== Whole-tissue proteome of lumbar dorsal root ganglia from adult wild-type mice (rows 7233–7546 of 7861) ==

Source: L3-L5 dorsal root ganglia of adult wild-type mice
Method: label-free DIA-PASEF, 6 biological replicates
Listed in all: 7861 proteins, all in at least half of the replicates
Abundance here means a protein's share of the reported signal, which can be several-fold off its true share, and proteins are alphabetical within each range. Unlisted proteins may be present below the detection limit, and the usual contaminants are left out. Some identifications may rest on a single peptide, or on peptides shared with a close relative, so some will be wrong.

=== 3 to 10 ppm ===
Adat2 (tRNA-specific adenosine deaminase 2) [Q6P6J0]
Adra2a (Alpha-2A adrenergic receptor) [Q01338]
Aff4 (AF4/FMR2 family member 4) [Q9ESC8]
Akap1 (A-kinase anchor protein 1, mitochondrial) [O08715]
Alas1 (5-aminolevulinate synthase, non-specific, mitochondrial) [Q8VC19]
Alg12 (Dol-P-Man:Man(7)GlcNAc(2)-PP-Dol alpha-1,6-mannosyltransferase) [Q8VDB2]
Alg13 (UDP-N-acetylglucosamine transferase subunit ALG13) [Q9D8C3]
Alkbh6 (Probable RNA/DNA demethylase ALKBH6) [Q8K2U2]
Amt (Aminomethyltransferase, mitochondrial) [Q8CFA2]
Apobr (Apolipoprotein B receptor) [Q8VBT6]
Arel1 (Apoptosis-resistant E3 ubiquitin protein ligase 1) [Q8CHG5]
Arhgef9 (Rho guanine nucleotide exchange factor 9) [Q3UTH8]
Arl13b (ADP-ribosylation factor-like protein 13B) [Q640N2]
Arl14ep (ARL14 effector protein) [Q8BIX3]
Arl5b (ADP-ribosylation factor-like protein 5B) [Q9D4P0]
Armh4 (Armadillo-like helical domain-containing protein 4) [Q8BT18]
Arr3 (Arrestin-C) [Q9EQP6]
Atg4c (Cysteine protease ATG4C) [Q811C2]
Atm (Serine-protein kinase ATM) [Q62388]
Bpifa5 (BPI fold-containing family A member 5) [Q9CQX3]
Brd7 (Bromodomain-containing protein 7) [O88665]
C1d (Nuclear nucleic acid-binding protein C1D) [O35473]
C2 (Complement C2) [P21180]
C5ar1 (C5a anaphylatoxin chemotactic receptor 1) [P30993]
Cacna2d2 (Voltage-dependent calcium channel subunit alpha-2/delta-2) [Q6PHS9]
Cactin (Splicing factor Cactin) [Q9CS00]
Cadps2 (Calcium-dependent secretion activator 2) [Q8BYR5]
Camkmt (Calmodulin-lysine N-methyltransferase) [Q3U2J5]
Caprin2 (Caprin-2) [Q05A80]
Ccdc28b (Coiled-coil domain-containing protein 28B) [Q8CEG5]
Ccnt1 (Cyclin-T1) [Q9QWV9]
Cd48 (CD48 antigen) [P18181]
Cdip1 (Cell death-inducing p53-target protein 1) [Q9DB75]
Cdk19/Cdk8 (Cyclin-dependent kinase 19) [Q8BWD8]
Cdk5rap2 (CDK5 regulatory subunit-associated protein 2) [Q8K389]
Cdr2 (Cerebellar degeneration-related protein 2) [P97817]
Cebpz (CCAAT/enhancer-binding protein zeta) [P53569]
Cep120 (Centrosomal protein of 120 kDa) [Q7TSG1]
Chd1/Chd2 (Chromodomain-helicase-DNA-binding protein 1) [P40201]
Chgb (Secretogranin-1) [P16014]
Chpf (Chondroitin sulfate synthase 2) [Q6IQX7]
Chst2 (Carbohydrate sulfotransferase 2) [Q80WV3]
Chuk (Inhibitor of nuclear factor kappa-B kinase subunit alpha) [Q60680]
Clasrp (CLK4-associating serine/arginine rich protein) [Q8CFC7]
Cnep1r1 (Nuclear envelope phosphatase-regulatory subunit 1) [Q3UJ81]
Cox16 (Cytochrome c oxidase assembly protein COX16 homolog, mitochondrial) [Q9CR63]
Cox4i2 (Cytochrome c oxidase subunit 4 isoform 2, mitochondrial) [Q91W29]
Crtc2 (CREB-regulated transcription coactivator 2) [Q3U182]
Csgalnact1 (Chondroitin sulfate N-acetylgalactosaminyltransferase 1) [Q8BJQ9]
Dalrd3 (DALR anticodon-binding domain-containing protein 3) [Q6PJN8]
Dcun1d4 (DCN1-like protein 4) [Q8CCA0]
Ddx10 (Probable ATP-dependent RNA helicase DDX10) [Q80Y44]
Ddx51 (ATP-dependent RNA helicase DDX51) [Q6P9R1]
Dennd5b (DENN domain-containing protein 5B) [A2RSQ0]
Dennd6a (Protein DENND6A) [Q8BH65]
Dgcr8 (Microprocessor complex subunit DGCR8) [Q9EQM6]
Dhrsx (Polyprenol dehydrogenase) [Q8VBZ0]
Dhx40 (Probable ATP-dependent RNA helicase DHX40) [Q6PE54]
Dnajc25 (DnaJ homolog subfamily C member 25) [A2ALW5]
Dync2i1 (Cytoplasmic dynein 2 intermediate chain 1) [Q8C761]
Dync2li1 (Cytoplasmic dynein 2 light intermediate chain 1) [Q8K0T2]
Ece2/Eef1akmt4-Ece2 (Endothelin-converting enzyme 2) [B2RQR8]
Eif1b (Eukaryotic translation initiation factor 1b) [Q9CXU9]
Eif4ebp2 (Eukaryotic translation initiation factor 4E-binding protein 2) [P70445]
Elmod1 (ELMO domain-containing protein 1) [Q3V1U8]
Elovl4 (Very long chain fatty acid elongase 4) [Q9EQC4]
Emilin2 (EMILIN-2) [Q8K482]
Ercc5 (DNA excision repair protein ERCC-5) [P35689]
F9 (Coagulation factor IX) [P16294]
Faim2 (Protein lifeguard 2) [Q8K097]
Fam110b (Protein FAM110B) [Q8C739]
Fam117b (Protein FAM117B) [Q3U3E2]
Fam168a (Protein FAM168A) [Q8BGZ2]
Fam171a2 (Protein FAM171A2) [A2A699]
Fam219b (Protein FAM219B) [Q14DQ1]
Fam83h (Protein FAM83H) [Q148V8]
Fap (Prolyl endopeptidase FAP) [P97321]
Fbxo45 (F-box/SPRY domain-containing protein 1) [Q8K3B1]
Fbxw5 (F-box/WD repeat-containing protein 5) [Q9QXW2]
Fcho1 (F-BAR domain only protein 1) [Q8K285]
Flcn (Folliculin) [Q8QZS3]
Flrt2 (Leucine-rich repeat transmembrane protein FLRT2) [Q8BLU0]
Fndc3b (Fibronectin type III domain-containing protein 3B) [Q6NWW9]
Foxj3 (Forkhead box protein J3) [Q8BUR3]
Fv4 (Retrovirus-related Env polyprotein from Fv-4 locus) [P11370]
Fzd7 (Frizzled-7) [Q61090]
Gabbr2 (Gamma-aminobutyric acid type B receptor subunit 2) [Q80T41]
Galnt10 (Polypeptide N-acetylgalactosaminyltransferase 10) [Q6P9S7]
GaskbB
Gatc (Glutamyl-tRNA(Gln) amidotransferase subunit C, mitochondrial) [Q8CBY0]
Gm10881
Gm5571
Gmfg (Glia maturation factor gamma) [Q9ERL7]
Gpatch8 (G patch domain-containing protein 8) [A2A6A1]
Gpsm2 (G-protein-signaling modulator 2) [Q8VDU0]
Gria3 (Glutamate receptor 3) [Q9Z2W9]
Gtf2h1 (General transcription factor IIH subunit 1) [Q9DBA9]
Gtpbp3 (5-taurinomethyluridine-[tRNA] synthase subunit GTPB3, mitochondrial) [Q923K4]
Hapln4 (Hyaluronan and proteoglycan link protein 4) [Q80WM4]
Hat1 (Histone acetyltransferase type B catalytic subunit) [Q8BY71]
Heatr5a (HEAT repeat-containing protein 5A) [Q5PRF0]
Helb (DNA helicase B) [Q6NVF4]
Hgh1 (Protein HGH1 homolog) [Q8C3I8]
Hivep2 (Transcription factor HIVEP2) [Q3UHF7]
Ifi203 (Interferon-activable protein 203) [O35368]
Ifih1 (Interferon-induced helicase C domain-containing protein 1) [Q8R5F7]
Ifitm1 (Interferon-induced transmembrane protein 1) [Q9D103]
Ift88 (Intraflagellar transport protein 88 homolog) [Q61371]
Ilrun (Protein ILRUN) [Q3TT38]
Ino80c (INO80 complex subunit C) [Q8BHA0]
Inpp5d (Phosphatidylinositol 3,4,5-trisphosphate 5-phosphatase 1) [Q9ES52]
Inpp5e (Phosphatidylinositol polyphosphate 5-phosphatase type IV) [Q9JII1]
Ints14 (Integrator complex subunit 14) [Q8R3P6]
Iqsec3 (IQ motif and SEC7 domain-containing protein 3) [Q3TES0]
Irf9 (Interferon regulatory factor 9) [Q61179]
Isoc2b (Isochorismatase domain-containing protein 2B) [Q9DCC7]
Jmjd6 (Bifunctional arginine demethylase and lysyl-hydroxylase JMJD6) [Q9ERI5]
Jund (Transcription factor JunD) [P15066]
Kcnk1 (Potassium channel subfamily K member 1) [O08581]
Kdm1b (Lysine-specific histone demethylase 1B) [Q8CIG3]
Kdm5c (Lysine-specific demethylase 5C) [P41230]
Kin (DNA/RNA-binding protein KIN17) [Q8K339]
Knop1 (Lysine-rich nucleolar protein 1) [Q9Z2Q2]
Lipt1 (Lipoyl amidotransferase LIPT1, mitochondrial) [Q8VCM4]
Loxl2 (Lysyl oxidase homolog 2) [P58022]
Lrch2 (Leucine-rich repeat and calponin homology domain-containing protein 2) [Q3UMG5]
Lrp10 (Low-density lipoprotein receptor-related protein 10) [Q7TQH7]
Lrrc4c (Leucine-rich repeat-containing protein 4C) [Q8C031]
Lyrm2 (LYR motif-containing protein 2) [Q8R033]
Lyz1 (Lysozyme C-1) [P17897]
Mageh1 (Melanoma-associated antigen H1) [Q9NWG9]
Malsu1 (Mitochondrial assembly of ribosomal large subunit protein 1) [Q9CWV0]
Mamdc2 (MAM domain-containing protein 2) [Q8CG85]
Map9 (Microtubule-associated protein 9) [Q3TRR0]
Mast2 (Microtubule-associated serine/threonine-protein kinase 2) [Q60592]
Med21 (Mediator of RNA polymerase II transcription subunit 21) [Q9CQ39]
Med7 (Mediator of RNA polymerase II transcription subunit 7) [Q9CZB6]
Megf10 (Multiple epidermal growth factor-like domains protein 10) [Q6DIB5]
Mex3d (RNA-binding protein MEX3D) [Q3UE17]
Mfsd9 (Major facilitator superfamily domain-containing protein 9) [Q8C0T7]
Mgat3 (Beta-1,4-mannosyl-glycoprotein 4-beta-N-acetylglucosaminyltransferase) [Q10470]
Mgrn1 (E3 ubiquitin-protein ligase MGRN1) [Q9D074]
Mical2 ([F-actin]-monooxygenase MICAL2) [Q8BML1]
Micall1 (MICAL-like protein 1) [Q8BGT6]
Mix23 (Protein MIX23) [Q8R3Q6]
Mpv17 (Mitochondrial inner membrane protein Mpv17) [P19258]
Mrgbp (MRG/MORF4L-binding protein) [Q9DAT2]
Mrgpre (Mas-related G-protein coupled receptor member E) [Q91ZB7]
Mrm2 (rRNA methyltransferase 2, mitochondrial) [Q9CPY0]
Mrm3 (rRNA methyltransferase 3, mitochondrial) [Q5ND52]
Mrtfa (Myocardin-related transcription factor A) [Q8K4J6]
Mthfd2l (Bifunctional methylenetetrahydrofolate dehydrogenase/cyclohydrolase 2, mitochondrial) [D3YZG8]
Mthfr (Methylenetetrahydrofolate reductase (NADPH)) [Q9WU20]
Mypop (Myb-related transcription factor, partner of profilin) [Q8R4U1]
Mzt2 (Mitotic-spindle organizing protein 2) [Q9CQ25]
Nab1 (NGFI-A-binding protein 1) [Q61122]
Nek8 (Serine/threonine-protein kinase Nek8) [Q91ZR4]
Ngdn (Neuroguidin) [Q9DB96]
Nkain4 (Sodium/potassium-transporting ATPase subunit beta-1-interacting protein 4) [Q9JMG4]
Noc4l (Nucleolar complex protein 4 homolog) [Q8BHY2]
Nop14 (Nucleolar protein 14) [Q8R3N1]
Npnt (Nephronectin) [Q91V88]
Nprl2 (GATOR1 complex protein NPRL2) [Q9WUE4]
Nrxn2
Ntng1 (Netrin-G1) [Q8R4G0]
Ntng2 (Netrin-G2) [Q8R4F1]
Nudt17 (m7GpppN-mRNA hydrolase NUDT17) [Q9CWD3]
Obi1 (ORC ubiquitin ligase 1) [Q8K2Y0]
Orai1 (Calcium release-activated calcium channel protein 1) [Q8BWG9]
Pank1 (Pantothenate kinase 1) [Q8K4K6]
Pard6a/Pard6b/Pard6g (Partitioning defective 6 homolog alpha) [Q9Z101]
Parp14 (Protein mono-ADP-ribosyltransferase PARP14) [Q2EMV9]
Pcnt (Pericentrin) [P48725]
Pcnx3 (Pecanex-like protein 3) [Q8VI59]
Pde3b (cGMP-inhibited 3',5'-cyclic phosphodiesterase 3B) [Q61409]
Pdk4 ([Pyruvate dehydrogenase (acetyl-transferring)] kinase isozyme 4, mitochondrial) [O70571]
Pdlim3 (PDZ and LIM domain protein 3) [O70209]
Peg3 (Paternally-expressed gene 3 protein) [Q3URU2]
Pex2 (Peroxisome biogenesis factor 2) [P55098]
Phc2 (Polyhomeotic-like protein 2) [Q9QWH1]
Pias4 (E3 SUMO-protein ligase PIAS4) [Q9JM05]
Plcl2 (Inactive phospholipase C-like protein 2) [Q8K394]
Plekhg3 (Pleckstrin homology domain-containing family G member 3) [Q4VAC9]
Plekhm3 (Pleckstrin homology domain-containing family M member 3) [Q8BM47]
Plin2 (Perilipin-2) [P43883]
Pnisr (Arginine/serine-rich protein PNISR) [A2AJT4]
Pnpla7 (Patatin-like phospholipase domain-containing protein 7) [A2AJ88]
Polr3e (DNA-directed RNA polymerase III subunit RPC5) [Q9CZT4]
Polr3h (DNA-directed RNA polymerase III subunit RPC8) [Q9D2C6]
Polr3k (DNA-directed RNA polymerase III subunit RPC10) [Q9CQZ7]
Pou2f1 (POU domain, class 2, transcription factor 1) [P25425]
Ppp1r3e (Protein phosphatase 1 regulatory subunit 3E) [Q8BRJ4]
Ppp1r3f (Protein phosphatase 1 regulatory subunit 3F) [Q9JIG4]
Prex2 (Phosphatidylinositol 3,4,5-trisphosphate-dependent Rac exchanger 2 protein) [Q3LAC4]
Prorp (Mitochondrial ribonuclease P catalytic subunit) [Q8JZY4]
Psen2 (Presenilin-2) [Q61144]
Ptprk (Receptor-type tyrosine-protein phosphatase kappa) [P35822]
Ptprt (Receptor-type tyrosine-protein phosphatase T) [Q99M80]
Pyroxd1 (Pyridine nucleotide-disulfide oxidoreductase domain-containing protein 1) [Q3TMV7]
Rbks (Ribokinase) [Q8R1Q9]
Rbl2 (Retinoblastoma-like protein 2) [Q64700]
Rbmx2 (RNA-binding motif protein, X-linked 2) [Q8R0F5]
Rbpms (RNA-binding protein with multiple splicing) [Q9WVB0]
Reln (Reelin) [Q60841]
Rexo4 (RNA exonuclease 4) [Q6PAQ4]
Rgl2 (Ral guanine nucleotide dissociation stimulator-like 2) [Q61193]
Rhod (Rho-related GTP-binding protein RhoD) [P97348]
Rimbp2 (RIMS-binding protein 2) [Q80U40]
Riox1 (Ribosomal oxygenase 1) [Q9JJF3]
Rnf112 (RING finger protein 112) [Q96DY5]
Rnf145 (RING finger protein 145) [Q5SWK7]
Robo2 (Roundabout homolog 2) [Q7TPD3]
Rrp1 (Ribosomal RNA processing protein 1 homolog A) [P56183]
Rsbn1 (Lysine-specific demethylase 9) [Q80T69]
Rsrc1 (Serine/Arginine-related protein 53) [Q9DBU6]
Rwdd2b (RWD domain-containing protein 2B) [Q99M03]
Rxylt1 (Ribitol-5-phosphate xylosyltransferase 1) [Q8VDX6]
Sap130 (Histone deacetylase complex subunit SAP130) [Q8BIH0]
Scarb1 (Scavenger receptor class B member 1) [Q61009]
Scn1a (Sodium channel protein type 1 subunit alpha) [A2APX8]
Scoc (Short coiled-coil protein) [Q78YZ6]
Sema4a (Semaphorin-4A) [Q62178]
Sema4d (Semaphorin-4D) [O09126]
Senp6 (Sentrin-specific protease 6) [Q6P7W0]
Sez6l (Seizure 6-like protein) [Q6P1D5]
Sfswap (Splicing factor, suppressor of white-apricot homolog) [Q3USH5]
Sgms1 (Phosphatidylcholine:ceramide cholinephosphotransferase 1) [Q8VCQ6]
Sh3bgr (SH3 domain-binding glutamic acid-rich protein) [Q9WUZ7]
Sin3b (Paired amphipathic helix protein Sin3b) [Q62141]
Sirt4 (NAD-dependent protein lipoamidase sirtuin-4, mitochondrial) [Q8R216]
Slc13a3 (Na(+)/dicarboxylate cotransporter 3) [Q91Y63]
Slc25a26 (Mitochondrial S-adenosylmethionine carrier protein) [Q5U680]
Slc26a2 (Sulfate transporter) [Q62273]
Slc31a1 (High affinity copper uptake protein 1) [Q8K211]
Slc36a4 (Neutral amino acid uniporter 4) [Q8CH36]
Slc6a8 (Sodium- and chloride-dependent creatine transporter 1) [Q8VBW1]
Slc7a6os (Probable RNA polymerase II nuclear localization protein SLC7A6OS) [Q7TPE5]
Slfn5 (Schlafen family member 5) [Q8CBA2]
Slit2 (Slit homolog 2 protein) [Q9R1B9]
Slitrk1 (SLIT and NTRK-like protein 1) [Q810C1]
Smad5 (Mothers against decapentaplegic homolog 5) [P97454]
Smc2 (Structural maintenance of chromosomes protein 2) [Q8CG48]
Smug1 (Single-strand selective monofunctional uracil DNA glycosylase) [Q6P5C5]
Snx19 (Sorting nexin-19) [Q6P4T1]
Snx25 (Sorting nexin-25) [Q3ZT31]
Soga1
Sp110 (Sp110 nuclear body protein) [Q8BVK9]
Sp3 (Transcription factor Sp3) [O70494]
Spata1 (Spermatogenesis-associated protein 1) [Q9D5R4]
Sphk1 (Sphingosine kinase 1) [Q8CI15]
Spint1 (Kunitz-type protease inhibitor 1) [Q9R097]
Spry4 (Protein sprouty homolog 4) [Q9WTP2]
Srebf1 (Sterol regulatory element-binding protein 1) [Q9WTN3]
St3gal5 (Lactosylceramide alpha-2,3-sialyltransferase) [O88829]
St7 (Suppressor of tumorigenicity 7 protein) [Q99M96]
St7l (Suppressor of tumorigenicity 7 protein-like) [Q8K4P7]
Stxbp4 (Syntaxin-binding protein 4) [Q9WV89]
Supt7l (STAGA complex 65 subunit gamma) [Q9CZV5]
Tada3 (Transcriptional adapter 3) [Q8R0L9]
Taf1 (Transcription initiation factor TFIID subunit 1) [Q80UV9]
Tbc1d30 (TBC1 domain family member 30) [Q69ZT9]
Tdp1 (Tyrosyl-DNA phosphodiesterase 1) [Q8BJ37]
Tdrd9 (ATP-dependent RNA helicase TDRD9) [Q14BI7]
Tep1 (Telomerase protein component 1) [P97499]
Thada (tRNA (32-2'-O)-methyltransferase regulator THADA) [A8C756]
Thbs3 (Thrombospondin-3) [Q05895]
Thra (Thyroid hormone receptor alpha) [P63058]
Tlk1 (Serine/threonine-protein kinase tousled-like 1) [Q8C0V0]
Tmem131 (Transmembrane protein 131) [O70472]
Tmem163 (Transmembrane protein 163) [Q8C996]
Tmem233 (Transmembrane protein 233) [D3Z1U7]
Tmem50a (Transmembrane protein 50A) [Q9CXL1]
Tmem53 (Transmembrane protein 53) [Q9D0Z3]
Tmem59l (Transmembrane protein 59-like) [Q7TNI2]
Tmprss11c (Transmembrane protease serine 11C) [Q1JRP2]
Tnrc6a (Trinucleotide repeat-containing gene 6A protein) [Q3UHK8]
Topaz1 (Protein TOPAZ1) [E5FYH1]
Traf6 (TNF receptor-associated factor 6) [P70196]
Trappc14 (Trafficking protein particle complex subunit 14) [Q3UTZ3]
Trappc3l (Trafficking protein particle complex subunit 3-like protein) [Q4KL14]
Trim47 (E3 ubiquitin-protein ligase TRIM47) [Q8C0E3]
Trpm8 (Transient receptor potential cation channel subfamily M member 8) [Q8R4D5]
Tsen2 (tRNA-splicing endonuclease subunit Sen2) [Q6P7W5]
Tspan5 (Tetraspanin-5) [P62080]
Ttc21b (Tetratricopeptide repeat protein 21B) [Q0HA38]
Tut1 (Speckle targeted PIP5K1A-regulated poly(A) polymerase) [Q8R3F9]
Tysnd1 (Peroxisomal leader peptide-processing protease) [Q9DBA6]
Tyw3 (tRNA wybutosine-synthesizing protein 3 homolog) [Q8BSA9]
Unc80 (Protein unc-80 homolog) [Q8BLN6]
Uri1 (Unconventional prefoldin RPB5 interactor) [Q3TLD5]
Usp22 (Ubiquitin carboxyl-terminal hydrolase 22) [Q5DU02]
Utp14a (U3 small nucleolar RNA-associated protein 14 homolog A) [Q640M1]
Utp6 (U3 small nucleolar RNA-associated protein 6 homolog) [Q8VCY6]
Vill (Villin-like protein) [Q91YD6]
Vps37b (Vacuolar protein sorting-associated protein 37B) [Q8R0J7]
Vps54 (Vacuolar protein sorting-associated protein 54) [Q5SPW0]
Wac (WW domain-containing adapter protein with coiled-coil) [Q924H7]
Wdcp (WD repeat and coiled-coil-containing protein) [Q6NV72]
Wdr4 (tRNA (guanine-N(7)-)-methyltransferase non-catalytic subunit WDR4) [Q9EP82]
Wdr75 (WD repeat-containing protein 75) [Q3U821]
Wdsub1 (WD repeat, SAM and U-box domain-containing protein 1) [Q9D0I6]
Wipf1 (WAS/WASL-interacting protein family member 1) [Q8K1I7]
Wrap53 (Telomerase Cajal body protein 1) [Q8VC51]
Xylt2 (Xylosyltransferase 2) [Q9EPL0]
Yju2 (Splicing factor YJU2) [Q9D6J3]
Yy1 (Transcriptional repressor protein YY1) [Q00899]
Zbp1 (Z-DNA-binding protein 1) [Q9QY24]
Zbtb11 (Zinc finger and BTB domain-containing protein 11) [G5E8B9]
Zdhhc8 (Palmitoyltransferase ZDHHC8) [Q5Y5T5]
Zeb1 (Zinc finger E-box-binding homeobox 1) [Q64318]
Zfhx3 (Zinc finger homeobox protein 3) [Q61329]
Zmym3 (Zinc finger MYM-type protein 3) [Q9JLM4]
Znf219 (Zinc finger protein 219) [Q6IQX8]
Znf276 (Zinc finger protein 276) [Q8CE64]